**Macaca mulatta GANAB – Neutral alpha-glucosidase AB**

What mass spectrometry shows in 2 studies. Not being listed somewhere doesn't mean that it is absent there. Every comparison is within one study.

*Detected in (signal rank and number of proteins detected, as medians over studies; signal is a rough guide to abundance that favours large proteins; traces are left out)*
- primary visual cortex	#420 of 1200 (1 study)
- seminal plasma	#560 of 1600 (1 study)
- entorhinal cortex	#530 of 1300 (1 study)
- dorsolateral prefrontal cortex	#490 of 1100 (1 study)